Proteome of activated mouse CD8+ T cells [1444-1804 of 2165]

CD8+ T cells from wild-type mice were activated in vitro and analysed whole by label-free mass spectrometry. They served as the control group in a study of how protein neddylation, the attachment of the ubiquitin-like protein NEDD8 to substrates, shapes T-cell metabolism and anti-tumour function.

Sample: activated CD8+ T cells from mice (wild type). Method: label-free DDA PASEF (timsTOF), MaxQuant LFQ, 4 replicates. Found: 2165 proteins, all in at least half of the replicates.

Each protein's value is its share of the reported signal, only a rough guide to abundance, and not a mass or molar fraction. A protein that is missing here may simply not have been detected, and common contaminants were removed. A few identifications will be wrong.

Symbol	Protein name	Share (ppm)
Cyfip2	Cytoplasmic FMR1-interacting protein 2	90
Nubp1	Cytosolic Fe-S cluster assembly factor NUBP1	90
Pam16	Mitochondrial import inner membrane translocase subunit TIM16	90
Vps29	Vacuolar protein sorting-associated protein 29	90
Ap2a2	AP-2 complex subunit alpha-2	90
Cwc27	Spliceosome-associated protein CWC27 homolog	89
Ubxn1	UBX domain-containing protein 1	89
Pdcd11	Protein RRP5 homolog	89
Cnot3	CCR4-NOT transcription complex subunit 3	89
Ifi35	Interferon-induced 35 kDa protein homolog	89
Igbp1	Immunoglobulin-binding protein 1	89
Mtpn	Myotrophin	89
Elp2	Elongator complex protein 2	89
Ubap2	Ubiquitin-associated protein 2	88
Stt3b	Dolichyl-diphosphooligosaccharide--protein glycosyltransferase subunit STT3B	88
Usp39	Ubiquitin carboxyl-terminal hydrolase 39	88
Tfam	Transcription factor A, mitochondrial	88
Gcn1	Stalled ribosome sensor GCN1	88
Slc25a12	Electrogenic aspartate/glutamate antiporter SLC25A12, mitochondrial	87
Pura	Transcriptional activator protein Pur-alpha	87
Tbl1xr1	F-box-like/WD repeat-containing protein TBL1XR1	87
Sucla2	Succinate--CoA ligase [ADP-forming] subunit beta, mitochondrial	87
Glyr1	Cytokine-like nuclear factor N-PAC	87
Idh3g	Isocitrate dehydrogenase [NAD] subunit gamma 1, mitochondrial	87
Tor1aip1	Torsin-1A-interacting protein 1	87
Eif2ak2	Interferon-induced, double-stranded RNA-activated protein kinase	87
Snw1	SNW domain-containing protein 1	87
Naxe	NAD(P)H-hydrate epimerase	86
Txndc5	Thioredoxin domain-containing protein 5	86
Ppm1b	Protein phosphatase 1B	86
Pycr3	Pyrroline-5-carboxylate reductase 3	86
Emc2	ER membrane protein complex subunit 2	86
Pml	Protein PML	86
Chmp5	Charged multivesicular body protein 5	86
Ass1	Argininosuccinate synthase	86
P10404	MLV-related proviral Env polyprotein	86
Prp4k	Serine/threonine-protein kinase PRP4 homolog	85
Dnm1l	Dynamin-1-like protein	85
Tbc1d15	TBC1 domain family member 15	85
Iars2	Isoleucine--tRNA ligase, mitochondrial	85
Ndufs3	NADH dehydrogenase [ubiquinone] iron-sulfur protein 3, mitochondrial	85
Gtf2e1	General transcription factor IIE subunit 1	85
Cbr1	Carbonyl reductase [NADPH] 1	85
Ccar1	Cell division cycle and apoptosis regulator protein 1	85
Gsr	Glutathione reductase, mitochondrial	85
Rpf2	Ribosome production factor 2 homolog	85
Mtx1	Metaxin-1	85
Plin3	Perilipin-3	85
Prim1	DNA primase small subunit	85
Nipsnap1	Protein NipSnap homolog 1	84
Bccip	BRCA2 and CDKN1A-interacting protein	84
Cd8a	T-cell surface glycoprotein CD8 alpha chain	84
Iws1	Protein IWS1 homolog	84
Hccs	Holocytochrome c-type synthase	84
Pdcl3	Phosducin-like protein 3	84
Trip13	Pachytene checkpoint protein 2 homolog	84
Rab5a	Ras-related protein Rab-5A	84
Uqcrb	Cytochrome b-c1 complex subunit 7	83
Cops3	COP9 signalosome complex subunit 3	83
Snx3	Sorting nexin-3	83
Nckap1l	Nck-associated protein 1-like	83
Stat6	Signal transducer and transcription activator 6	83
Prrc2c	Protein PRRC2C	83
Fxr1	RNA-binding protein FXR1	83
Ufd1	Ubiquitin recognition factor in ER-associated degradation protein 1	83
Dcaf8	DDB1- and CUL4-associated factor 8	83
Esf1	ESF1 homolog	83
Cpsf2	Cleavage and polyadenylation specificity factor subunit 2	82
Acad9	Complex I assembly factor ACAD9, mitochondrial	82
Tbcd	Tubulin-specific chaperone D	82
Rrp15	RRP15-like protein	82
Pitrm1	Presequence protease, mitochondrial	82
Prpf6	Pre-mRNA-processing factor 6	82
Diaph1	Protein diaphanous homolog 1	82
Bcas2	Pre-mRNA-splicing factor SPF27	82
Dock10	Dedicator of cytokinesis protein 10	82
Lzic	Protein LZIC	82
Ppp2r1b	Serine/threonine-protein phosphatase 2A 65 kDa regulatory subunit A beta isoform	82
Vps25	Vacuolar protein-sorting-associated protein 25	81
Atp5f1e	ATP synthase F(1) complex subunit epsilon, mitochondrial	81
Ppp4r3a/Ppp4r3b	Serine/threonine-protein phosphatase 4 regulatory subunit 3A	81
Zc3h18	Zinc finger CCCH domain-containing protein 18	81
Chrac1	Chromatin accessibility complex protein 1	81
Eif2b4	Translation initiation factor eIF2B subunit delta	81
FAM120A	Constitutive coactivator of PPAR-gamma-like protein 1	81
Atg3	Ubiquitin-like-conjugating enzyme ATG3	81
Cast	Calpastatin	81
Grk2	Beta-adrenergic receptor kinase 1	80
Uba6	Ubiquitin-like modifier-activating enzyme 6	80
Sephs1	Selenide, water dikinase 1	80
Dis3	Exosome complex exonuclease RRP44	80
Exosc2	Exosome complex component RRP4	80
Mbd3	Methyl-CpG-binding domain protein 3	80
Dpf2	Zinc finger protein ubi-d4	80
Las1l	Ribosomal biogenesis protein LAS1L	80
Pgm2	Phosphopentomutase	80
Smarce1	SWI/SNF-related matrix-associated actin-dependent regulator of chromatin subfamily E member 1	80
Ndrg2	Protein NDRG2	80
Imp4	U3 small nucleolar ribonucleoprotein protein IMP4	80
Adprs	ADP-ribosylhydrolase ARH3	80
Ap1m1	AP-1 complex subunit mu-1	79
Hacd3	Very-long-chain (3R)-3-hydroxyacyl-CoA dehydratase 3	79
Pym1	Partner of Y14 and mago	79
Gatad2b	Transcriptional repressor p66-beta	79
Uqcr10	Cytochrome b-c1 complex subunit 9	79
Polr2c	DNA-directed RNA polymerase II subunit RPB3	79
Iah1	Isoamyl acetate-hydrolyzing esterase 1 homolog	79
Rbm17	Splicing factor 45	79
Gbp5	Guanylate-binding protein 5	79
Rps19bp1	Active regulator of SIRT1	78
Nol11	Nucleolar protein 11	78
Utp14a	U3 small nucleolar RNA-associated protein 14 homolog A	78
Usp7	Ubiquitin carboxyl-terminal hydrolase 7	78
Mta3	Metastasis-associated protein MTA3	78
Nop14	Nucleolar protein 14	78
Ipo4	Importin-4	78
Msi2	RNA-binding protein Musashi homolog 2	78
Ttc1	Tetratricopeptide repeat protein 1	78
Ago2	Protein argonaute-2	78
Sqstm1	Sequestosome-1	77
Ppih	Peptidyl-prolyl cis-trans isomerase H	77
Pcnp	PEST proteolytic signal-containing nuclear protein	77
Gtpbp1	GTP-binding protein 1	77
Stag2	Cohesin subunit SA-2	77
Mfap1b/Mfap1a	Microfibrillar-associated protein 1B	77
Sfr1	Swi5-dependent recombination DNA repair protein 1 homolog	77
Gimap9	GTPase IMAP family member 9	77
Rab10	Ras-related protein Rab-10	77
Isy1	Pre-mRNA-splicing factor ISY1 homolog	76
Elp1	Elongator complex protein 1	76
Smarcd2	SWI/SNF-related matrix-associated actin-dependent regulator of chromatin subfamily D member 2	76
Ddt	D-dopachrome decarboxylase	76
Nrdc	Nardilysin	76
Stat5b	Signal transducer and activator of transcription 5B	76
Cstf1	Cleavage stimulation factor subunit 1	76
Smarca4/Smarca2	SWI/SNF-related matrix-associated actin-dependent regulator of chromatin subfamily A member 4	76
Acaa1a/Acaa1b	3-ketoacyl-CoA thiolase A, peroxisomal	76
Junb	Transcription factor JunB	76
Adgre5	Adhesion G protein-coupled receptor E5	76
Ubqln4	Ubiquilin-4	76
Ftsj3	pre-rRNA 2'-O-ribose RNA methyltransferase FTSJ3	75
Ncapd2	Condensin complex subunit 1	75
Ptrh2	Peptidyl-tRNA hydrolase 2, mitochondrial	75
Por	NADPH--cytochrome P450 reductase	75
Rbm10	RNA-binding protein 10	75
Myef2	Myelin expression factor 2	75
Ankrd44	Serine/threonine-protein phosphatase 6 regulatory ankyrin repeat subunit B	75
Fam98a	Protein FAM98A	74
Ndufs8	NADH dehydrogenase [ubiquinone] iron-sulfur protein 8, mitochondrial	74
Fyn/Yes1/Src	Tyrosine-protein kinase Fyn	74
Ctsz	Cathepsin Z	74
Ampd2	AMP deaminase 2	74
Nfil3	Nuclear factor interleukin-3-regulated protein	74
Cnot1	CCR4-NOT transcription complex subunit 1	73
Alg5	Dolichyl-phosphate beta-glucosyltransferase	73
Carm1	Histone-arginine methyltransferase CARM1	73
Dnm3	Dynamin-3	73
Exosc7	Exosome complex exonuclease RRP42	73
Rwdd4	RWD domain-containing protein 4	73
Coro2a	Coronin-2A	73
Ubqln2	Ubiquilin-2	72
Gna13	Guanine nucleotide-binding protein subunit alpha-13	72
Lrrc40	Leucine-rich repeat-containing protein 40	72
Rnf2/Ring1	E3 ubiquitin-protein ligase RING2	72
Ccdc25	Coiled-coil domain-containing protein 25	72
Gsto1	Glutathione S-transferase omega-1	72
Zcchc8	Zinc finger CCHC domain-containing protein 8	72
Lsm3	U6 snRNA-associated Sm-like protein LSm3	72
Heatr3	HEAT repeat-containing protein 3	72
Ivns1abp	Influenza virus NS1A-binding protein homolog	72
Gale	UDP-glucose 4-epimerase	72
Nol6	Nucleolar protein 6	71
Fdxr	NADPH:adrenodoxin oxidoreductase, mitochondrial	71
Marcksl1	MARCKS-related protein	71
Tnpo3	Transportin-3	71
Scaf8/Scaf4	SR-related and CTD-associated factor 8	71
Cul1	Cullin-1	71
Wtap	Pre-mRNA-splicing regulator WTAP	71
Dynll1/Dynll2	Dynein light chain 1, cytoplasmic	71
Ipo11	Importin-11	71
Cmas	N-acylneuraminate cytidylyltransferase	71
Flnb	Filamin-B	71
Dohh	Deoxyhypusine hydroxylase	71
Pus1	Pseudouridylate synthase 1 homolog	71
Mrps27	Small ribosomal subunit protein mS27	70
Atxn10	Ataxin-10	70
Cebpz	CCAAT/enhancer-binding protein zeta	70
Kif2a	Kinesin-like protein KIF2A	70
Ppp3cb/Ppp3cc/Ppp3ca	Serine/threonine-protein phosphatase 2B catalytic subunit beta isoform	70
Eps15	Epidermal growth factor receptor substrate 15	70
Sdhc	Succinate dehydrogenase cytochrome b560 subunit, mitochondrial	70
Tubb2a	Tubulin beta-2A chain	70
Pde12	2',5'-phosphodiesterase 12	69
Smchd1	Structural maintenance of chromosomes flexible hinge domain-containing protein 1	69
Plpbp	Pyridoxal phosphate homeostasis protein	69
Acadm	Medium-chain specific acyl-CoA dehydrogenase, mitochondrial	69
Seh1l	Nucleoporin SEH1	69
Psmg3	Proteasome assembly chaperone 3	69
Meaf6	Chromatin modification-related protein MEAF6	69
Pds5b	Sister chromatid cohesion protein PDS5 homolog B	69
Gtf2b	Transcription initiation factor IIB	68
Ube2l3	Ubiquitin-conjugating enzyme E2 L3	68
Cat	Catalase	68
Enoph1	Enolase-phosphatase E1	68
Rsl24d1	Probable ribosome biogenesis protein RLP24	68
Zranb2	Zinc finger Ran-binding domain-containing protein 2	68
Dnttip2	Deoxynucleotidyltransferase terminal-interacting protein 2	68
Pcyt2	Ethanolamine-phosphate cytidylyltransferase	68
Ppil1	Peptidyl-prolyl cis-trans isomerase-like 1	68
Tiprl	TIP41-like protein	67
Sh3gl1	Endophilin-A2	67
Hdgfl2	Hepatoma-derived growth factor-related protein 2	67
Arl1	ADP-ribosylation factor-like protein 1	67
Cnpy2	Protein canopy homolog 2	67
Htra2	Serine protease HTRA2, mitochondrial	67
Foxp1	Forkhead box protein P1	66
Gtf2f2	General transcription factor IIF subunit 2	66
Ube2z	Ubiquitin-conjugating enzyme E2 Z	66
Prpsap1	Phosphoribosyl pyrophosphate synthase-associated protein 1	66
Sun2	SUN domain-containing protein 2	66
Runx3	Runt-related transcription factor 3	66
Ppp1r12a	Protein phosphatase 1 regulatory subunit 12A	66
Pacsin2	Protein kinase C and casein kinase substrate in neurons protein 2	66
Ssbp1	Single-stranded DNA-binding protein, mitochondrial	66
Polr2a	DNA-directed RNA polymerase II subunit RPB1	66
Gvin1	Interferon-induced very large GTPase 1	66
Tmx3	Protein disulfide-isomerase TMX3	65
Glg1	Golgi apparatus protein 1	65
Tmem209	Transmembrane protein 209	65
Ap2m1	AP-2 complex subunit mu	65
Fam98b	Protein FAM98B	65
Lmnb2	Lamin-B2	65
Parp9	Protein mono-ADP-ribosyltransferase PARP9	65
Smyd5	Protein-lysine N-trimethyltransferase SMYD5	65
Nubp2	Cytosolic Fe-S cluster assembly factor NUBP2	65
Pcmt1	Protein-L-isoaspartate(D-aspartate) O-methyltransferase	65
Twf1	Twinfilin-1	65
Utp4	U3 small nucleolar RNA-associated protein 4 homolog	65
Aldh2	Aldehyde dehydrogenase, mitochondrial	65
Necap2	Adaptin ear-binding coat-associated protein 2	65
Rfc5	Replication factor C subunit 5	64
Denr	Density-regulated protein	64
Ckap5	Cytoskeleton-associated protein 5	64
Lsm8	U6 snRNA-associated Sm-like protein LSm8	64
Lman1	Protein ERGIC-53	64
Paf1	RNA polymerase II-associated factor 1 homolog	64
Gabpa	GA-binding protein alpha chain	64
Nol9	Polynucleotide 5'-hydroxyl-kinase NOL9	64
Usp4	Ubiquitin carboxyl-terminal hydrolase 4	64
Zc3hc1	Zinc finger C3HC-type protein 1	64
Jund	Transcription factor JunD	64
Alcam	CD166 antigen	64
Pmpcb	Mitochondrial-processing peptidase subunit beta	63
Dync1li1	Cytoplasmic dynein 1 light intermediate chain 1	63
Vps26a	Vacuolar protein sorting-associated protein 26A	63
Acap1	Arf-GAP with coiled-coil, ANK repeat and PH domain-containing protein 1	63
Sirt2	NAD-dependent protein deacetylase sirtuin-2	63
Nomo1	BOS complex subunit NOMO1	63
Nif3l1	NIF3-like protein 1	63
Bcl2l13	Bcl-2-like protein 13	63
Picalm	Phosphatidylinositol-binding clathrin assembly protein	63
Ap2s1	AP-2 complex subunit sigma	62
Ndufs7	NADH dehydrogenase [ubiquinone] iron-sulfur protein 7, mitochondrial	62
Pitpnb	Phosphatidylinositol transfer protein beta isoform	62
Cblb	E3 ubiquitin-protein ligase CBL-B	62
Ap2a1	AP-2 complex subunit alpha-1	62
Larp4	La-related protein 4	62
Mcmbp	Mini-chromosome maintenance complex-binding protein	62
Gnpnat1	Glucosamine 6-phosphate N-acetyltransferase	61
Stk24	Serine/threonine-protein kinase 24	61
Dcaf13	DDB1- and CUL4-associated factor 13	61
Arglu1	Arginine and glutamate-rich protein 1	61
Gpx1	Glutathione peroxidase 1	61
Nsf	Vesicle-fusing ATPase	60
Ash2l	Set1/Ash2 histone methyltransferase complex subunit ASH2	60
Kif11	Kinesin-like protein KIF11	60
Clec2d	C-type lectin domain family 2 member D	60
Slc25a11	Mitochondrial 2-oxoglutarate/malate carrier protein	60
Setd3	Actin-histidine N-methyltransferase	60
Ctsb	Cathepsin B	60
Rps21	Small ribosomal subunit protein eS21	60
Sec63	Translocation protein SEC63 homolog	60
Eif2b1	Translation initiation factor eIF2B subunit alpha	60
Ddx56	Probable ATP-dependent RNA helicase DDX56	59
Hsdl2	Hydroxysteroid dehydrogenase-like protein 2	59
Prrc1	Protein PRRC1	59
Slc25a1	Tricarboxylate transport protein, mitochondrial	58
Ube3a	Ubiquitin-protein ligase E3A	58
Mrpl37	Large ribosomal subunit protein mL37	58
Gdi1	Rab GDP dissociation inhibitor alpha	58
Wdr18	WD repeat-containing protein 18	58
Vps26b	Vacuolar protein sorting-associated protein 26B	58
Prpf3	U4/U6 small nuclear ribonucleoprotein Prp3	58
Trmt2a	tRNA (uracil-5-)-methyltransferase homolog A	58
Ubash3a	Ubiquitin-associated and SH3 domain-containing protein A	58
Pnpt1	Polyribonucleotide nucleotidyltransferase 1, mitochondrial	58
Thyn1	Thymocyte nuclear protein 1	58
Purb	Transcriptional regulator protein Pur-beta	57
Oas3	2'-5'-oligoadenylate synthase 3	57
Gmpr2	GMP reductase 2	57
Pcyt1a/Pcyt1b	Choline-phosphate cytidylyltransferase A	57
Fyb1	FYN-binding protein 1	57
Tm9sf2	Transmembrane 9 superfamily member 2	57
Poldip2	Polymerase delta-interacting protein 2	57
Txndc17	Thioredoxin domain-containing protein 17	57
Noc2l	Nucleolar complex protein 2 homolog	57
Rbm22	Pre-mRNA-splicing factor RBM22	57
Ppig	Peptidyl-prolyl cis-trans isomerase G	57
Kpna1	Importin subunit alpha-5	57
Zmpste24	CAAX prenyl protease 1 homolog	57
Ddx49	Probable ATP-dependent RNA helicase DDX49	56
Isoc1	Isochorismatase domain-containing protein 1	56
Chaf1b	Chromatin assembly factor 1 subunit B	56
Urod	Uroporphyrinogen decarboxylase	56
Rrp7a	Ribosomal RNA-processing protein 7 homolog A	56
Kif4	Chromosome-associated kinesin KIF4	56
Clptm1	Putative lipid scramblase CLPTM1	56
Zbp1	Z-DNA-binding protein 1	56
Grb2	Growth factor receptor-bound protein 2	56
Otulin	Ubiquitin thioesterase otulin	56
Arhgef6/Arhgef7	Rho guanine nucleotide exchange factor 6	56
Unc119b	Protein unc-119 homolog B	56
Cyth1/Cyth3/Cyth2/…	Cytohesin-1	56
Sap18	Histone deacetylase complex subunit SAP18	56
Cbx1	Chromobox protein homolog 1	56
Gmfg/Gmfb	Glia maturation factor gamma	55
Kif5b	Kinesin-1 heavy chain	55
Psmg2	Proteasome assembly chaperone 2	55
Dnajc11	DnaJ homolog subfamily C member 11	55
Larp7	La-related protein 7	55
Sbds	Ribosome maturation protein SBDS	55
Dctn1	Dynactin subunit 1	55
Ube2e1/Ube2e2/Ube2e3	Ubiquitin-conjugating enzyme E2 E1	55
Usp15	Ubiquitin carboxyl-terminal hydrolase 15	55
Brix1	Ribosome biogenesis protein BRX1 homolog	55
Cox5b	Cytochrome c oxidase subunit 5B, mitochondrial	55
Ly75	Lymphocyte antigen 75	55
Noc4l	Nucleolar complex protein 4 homolog	55
Ranbp9	Ran-binding protein 9	54
Nsdhl	Sterol-4-alpha-carboxylate 3-dehydrogenase, decarboxylating	54
Txlna	Alpha-taxilin	54
Gemin5	Gem-associated protein 5	54
Vamp8	Vesicle-associated membrane protein 8	54
Mrpl39	Large ribosomal subunit protein mL39	53
Ech1	Delta(3,5)-Delta(2,4)-dienoyl-CoA isomerase, mitochondrial	53
Lypla2	Acyl-protein thioesterase 2	53
Cdk11b	Cyclin-dependent kinase 11B	53
Hells	Lymphocyte-specific helicase	53
Wasf2	Actin-binding protein WASF2	53
Hmgb3	High mobility group protein B3	52
Parn	Poly(A)-specific ribonuclease PARN	52
Wbp11	WW domain-binding protein 11	52
Trappc3	Trafficking protein particle complex subunit 3	52
Agps	Alkyldihydroxyacetonephosphate synthase, peroxisomal	52
Nvl	Nuclear valosin-containing protein-like	52
Ogfr	Opioid growth factor receptor	52
Cnot9	CCR4-NOT transcription complex subunit 9	52
Gtf2e2	General transcription factor IIE subunit 2	52
Cul2	Cullin-2	51
Ctsc	Dipeptidyl peptidase 1	51
Ilk	Scaffold protein ILK	51